Clpp knockout versus control immortalized mouse embryonic fibroblasts (rows 1–157 of 473)

Immortalized mouse embryonic fibroblasts with a stable knockout of Clpp were compared with control fibroblasts. Both had been treated with a non-targeting siRNA for 48 hours. CLPP is the proteolytic subunit of the mitochondrial ClpXP protease, and its loss in humans causes Perrault syndrome.

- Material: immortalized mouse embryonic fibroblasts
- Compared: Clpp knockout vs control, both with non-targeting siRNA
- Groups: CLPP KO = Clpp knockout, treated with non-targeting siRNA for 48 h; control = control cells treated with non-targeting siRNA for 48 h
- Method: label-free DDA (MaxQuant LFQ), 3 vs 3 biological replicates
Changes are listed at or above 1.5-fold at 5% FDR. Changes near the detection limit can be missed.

Of 3882 proteins compared, 253 were higher and 220 lower in “CLPP KO” than in “control”.

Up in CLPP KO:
Gene,Name,Fold,Replicates agreeing
Ifit1,Antiviral innate immune response effector IFIT1,31-fold,3/3
Mlkl,Mixed lineage kinase domain-like protein,11-fold,3/3
Isg15,Ubiquitin-like protein ISG15,8.1-fold,3/3
Parp9,Protein mono-ADP-ribosyltransferase PARP9,4.5-fold,3/3
Gbp3,Guanylate-binding protein 3,3.9-fold,3/3
Celf2,CUGBP Elav-like family member 2,3.9-fold,3/3
Ifi204,Interferon-activable protein 204,3.6-fold,3/3
Rigi,Antiviral innate immune response receptor RIG-I,3.3-fold,3/3
Ca13,Carbonic anhydrase 13,3-fold,3/3
Vcam1,Vascular cell adhesion protein 1,3-fold,3/3
Grb10,Growth factor receptor-bound protein 10,2.9-fold,3/3
Ripk3,Receptor-interacting serine/threonine-protein kinase 3,2.8-fold,3/3
Stat1,Signal transducer and activator of transcription 1,2.7-fold,3/3
Ifi211,Interferon-activable protein 211,2.7-fold,3/3
Fhl1,Four and a half LIM domains protein 1,2.5-fold,3/3
Irgm1,Immunity-related GTPase family M protein 1,2.4-fold,3/3
Ifitm3,Interferon-induced transmembrane protein 3,2.4-fold,3/3
Rnf213,E3 ubiquitin-protein ligase RNF213,2.4-fold,3/3
Slfn9,Schlafen family member 9,2.3-fold,3/3
Ece1,Endothelin-converting enzyme 1,2.3-fold,3/3
Mrpl13,Large ribosomal subunit protein uL13m,2.3-fold,3/3
Col5a2,Collagen alpha-2(V) chain,2.2-fold,3/3
Ndufs2,"NADH dehydrogenase [ubiquinone] iron-sulfur protein 2, mitochondrial",2.2-fold,3/3
Adar,Double-stranded RNA-specific adenosine deaminase,2.1-fold,3/3
Pdia5,Protein disulfide-isomerase A5,2.1-fold,3/3
Sdhaf2,"Succinate dehydrogenase assembly factor 2, mitochondrial",2.1-fold,3/3
Nfu1,"NFU1 iron-sulfur cluster scaffold homolog, mitochondrial",2-fold,3/3
Trim25,E3 ubiquitin/ISG15 ligase TRIM25,2-fold,3/3
Noct,Nocturnin,2-fold,3/3
Selenof,Selenoprotein F,2-fold,3/3
Pml,Protein PML,2-fold,3/3
Eppk1,Epiplakin,2-fold,3/3
Mcam,Cell surface glycoprotein MUC18,1.9-fold,3/3
Fam111a,Serine protease FAM111A,1.9-fold,3/3
Nexn,Nexilin,1.9-fold,3/3
Ndufv1,"NADH dehydrogenase [ubiquinone] flavoprotein 1, mitochondrial",1.9-fold,3/3
Hk2,Hexokinase-2,1.9-fold,3/3
Cc2d1b,Coiled-coil and C2 domain-containing protein 1B,1.9-fold,3/3
Rab8b,Ras-related protein Rab-8B,1.9-fold,3/3

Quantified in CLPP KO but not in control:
Gene,Protein,Replicates detected
Ifih1,Interferon-induced helicase C domain-containing protein 1,3/3
Oasl1,2'-5'-oligoadenylate synthase-like protein 1,3/3
Thy1,Thy-1 membrane glycoprotein,3/3
Cdca7l,Cell division cycle-associated 7-like protein,3/3
Efemp1,EGF-containing fibulin-like extracellular matrix protein 1,3/3
Oas1a,2'-5'-oligoadenylate synthase 1A,3/3
Eps8l2,Epidermal growth factor receptor kinase substrate 8-like protein 2,3/3
Fdx1,"Adrenodoxin, mitochondrial",3/3
Mrpl2,Large ribosomal subunit protein uL2m,3/3
Samd9l,Sterile alpha motif domain-containing protein 9-like,3/3
Oasl2,2'-5'-oligoadenylate synthase-like protein 2,3/3
Cmc2,COX assembly mitochondrial protein 2 homolog,3/3
Tsc22d1,TSC22 domain family protein 1,3/3
Znfx1,NFX1-type zinc finger-containing protein 1,3/3
Cmpk2,"UMP-CMP kinase 2, mitochondrial",3/3
Trmu,Mitochondrial tRNA-specific 2-thiouridylase 1,3/3
Ifit3,Interferon-induced protein with tetratricopeptide repeats 3,3/3
Timm8b,Mitochondrial import inner membrane translocase subunit Tim8 B,3/3
Arl6ip1,ADP-ribosylation factor-like protein 6-interacting protein 1,3/3
Ifit2,Interferon-induced protein with tetratricopeptide repeats 2,3/3
Dtx3l,E3 ubiquitin-protein ligase DTX3L,3/3
Mbnl2,Muscleblind-like protein 2,3/3
Mcm3ap,Germinal-center associated nuclear protein,3/3
Crat,Carnitine O-acetyltransferase,3/3
Tnfrsf10b,Tumor necrosis factor receptor superfamily member 10B,3/3
Hibadh,"3-hydroxyisobutyrate dehydrogenase, mitochondrial",3/3
Hspb8,Heat shock protein beta-8,3/3
Dcp2,m7GpppN-mRNA hydrolase,3/3
Apbb1ip,Amyloid beta A4 precursor protein-binding family B member 1-interacting protein,3/3
Chmp1a,Charged multivesicular body protein 1a,3/3
Psmb8,Proteasome subunit beta type-8,3/3
Isy1,Pre-mRNA-splicing factor ISY1 homolog,3/3
Coro7,Coronin-7,3/3
Shc1,SHC-transforming protein 1,3/3
Pole3,DNA polymerase epsilon subunit 3,3/3
Eif2s3y,"Eukaryotic translation initiation factor 2 subunit 3, Y-linked",3/3
Dhrs4,Dehydrogenase/reductase SDR family member 4,3/3
Sypl1,Synaptophysin-like protein 1,3/3
Atf7,Cyclic AMP-dependent transcription factor ATF-7,3/3
Rnf181,E3 ubiquitin-protein ligase RNF181,3/3

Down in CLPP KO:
Symbol,Protein name,Fold,Replicates agreeing
Ckb,Creatine kinase B-type,4.5-fold,3/3
Cotl1,Coactosin-like protein,4.4-fold,3/3
Rcn3,Reticulocalbin-3,4.3-fold,3/3
Hspb1,Heat shock protein beta-1,3.3-fold,3/3
Mrc2,C-type mannose receptor 2,2.6-fold,3/3
Dab2,Disabled homolog 2,2.3-fold,3/3
Ak1,Adenylate kinase isoenzyme 1,2.2-fold,3/3
Cryab,Alpha-crystallin B chain,2.2-fold,3/3
Timm10b,Mitochondrial import inner membrane translocase subunit Tim10 B,2.1-fold,3/3
Egfr,Epidermal growth factor receptor,2.1-fold,3/3
Ddah2,Putative hydrolase DDAH2,2-fold,3/3
Ipo8,Importin-8,2-fold,3/3
Serpine1,Plasminogen activator inhibitor 1,1.9-fold,2/2
Slc38a1,Sodium-coupled neutral amino acid symporter 1,1.9-fold,3/3
Pdxk,Pyridoxal kinase,1.9-fold,3/3
Rnaset2b/Rnaset2a,Ribonuclease T2-B,1.9-fold,2/2
Col1a1,Collagen alpha-1(I) chain,1.8-fold,3/3
Col6a1,Collagen alpha-1(VI) chain,1.8-fold,3/3
Hspb6,Heat shock protein beta-6,1.8-fold,3/3
Tubb2b,Tubulin beta-2B chain,1.8-fold,3/3
Ltv1,Protein LTV1 homolog,1.8-fold,3/3
Scd2/Scd3/Scd4,Stearoyl-CoA desaturase 2,1.8-fold,3/3
Gstm2,Glutathione S-transferase Mu 2,1.7-fold,2/2
Nherf2,Na(+)/H(+) exchange regulatory cofactor NHE-RF2,1.7-fold,3/3
Glg1,Golgi apparatus protein 1,1.7-fold,3/3
Rabggta,Geranylgeranyl transferase type-2 subunit alpha,1.7-fold,3/3
Aif1l,Allograft inflammatory factor 1-like,1.7-fold,3/3
Slc38a2,Sodium-coupled neutral amino acid symporter 2,1.7-fold,3/3
Metap2,Methionine aminopeptidase 2,1.7-fold,3/3
Cul7,Cullin-7,1.7-fold,3/3
Gstm1,Glutathione S-transferase Mu 1,1.7-fold,3/3
Lipa,Lysosomal acid lipase/cholesteryl ester hydrolase,1.7-fold,3/3
Psmg4,Proteasome assembly chaperone 4,1.7-fold,3/3
Pld3,5'-3' exonuclease PLD3,1.7-fold,2/2
Tagln,Transgelin,1.7-fold,3/3
Plod2,"Procollagen-lysine,2-oxoglutarate 5-dioxygenase 2",1.7-fold,3/3
Kctd5,BTB/POZ domain-containing protein KCTD5,1.7-fold,3/3
Swap70,Switch-associated protein 70,1.6-fold,3/3
Ddr2,Discoidin domain-containing receptor 2,1.6-fold,3/3

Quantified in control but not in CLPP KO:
Gene name,Protein name,Replicates detected
Enah,Protein enabled homolog,3/3
Clpp,"ATP-dependent Clp protease proteolytic subunit, mitochondrial",3/3
Tubb3,Tubulin beta-3 chain,3/3
Akr1e2,"1,5-anhydro-D-fructose reductase",3/3
Dclk1,Serine/threonine-protein kinase DCLK1,3/3
Sqor,"Sulfide:quinone oxidoreductase, mitochondrial",3/3
Arhgap17,Rho GTPase-activating protein 17,3/3
Pawr,PRKC apoptosis WT1 regulator protein,3/3
Gng5,Guanine nucleotide-binding protein G(I)/G(S)/G(O) subunit gamma-5,3/3
Clip2,CAP-Gly domain-containing linker protein 2,3/3
Gla,Alpha-galactosidase A,3/3
Add3,Gamma-adducin,3/3
Strn4,Striatin-4,3/3
Gstt1,Glutathione S-transferase theta-1,3/3
Hirip3,HIRA-interacting protein 3,3/3
Dnaja4,DnaJ homolog subfamily A member 4,3/3
Abhd6,Monoacylglycerol lipase ABHD6,3/3
Riok2,Serine/threonine-protein kinase RIO2,3/3
Wwc2,Protein WWC2,3/3
Fam177a1,Protein FAM177A1,3/3
Commd4,COMM domain-containing protein 4,3/3
Tbcc,Tubulin-specific chaperone C,3/3
Pak1,Serine/threonine-protein kinase PAK 1,3/3
Marcksl1,MARCKS-related protein,3/3
Cpt2,"Carnitine O-palmitoyltransferase 2, mitochondrial",3/3
Nosip,Nitric oxide synthase-interacting protein,3/3
Dvl2,Segment polarity protein dishevelled homolog DVL-2,3/3
Gga2,ADP-ribosylation factor-binding protein GGA2,3/3
Zmat2,Zinc finger matrin-type protein 2,3/3
Crabp1,Cellular retinoic acid-binding protein 1,3/3
Manba,Beta-mannosidase,3/3
Stim1,Stromal interaction molecule 1,3/3
Abcb1b/Abcb1a,ATP-dependent translocase ABCB1,3/3
Kifap3,Kinesin-associated protein 3,3/3
Polr2j,DNA-directed RNA polymerase II subunit RPB11,3/3
Arid2,AT-rich interactive domain-containing protein 2,3/3
Phc2,Polyhomeotic-like protein 2,3/3
Ift22,Intraflagellar transport protein 22 homolog,3/3
Ankrd28,Serine/threonine-protein phosphatase 6 regulatory ankyrin repeat subunit A,3/3

Many of the increases are interferon-stimulated proteins, including IFIT1, ISG15, PARP9, GBP3, RIG-I, STAT1, MDA5 (Ifih1) and OAS family members. This points to an innate antiviral response in the knockout cells. CLPP itself was not detected in the knockout, and because knockout and control are separately established lines, some unrelated changes, such as the loss of creatine kinase B or tubulin beta-3, may reflect line differences.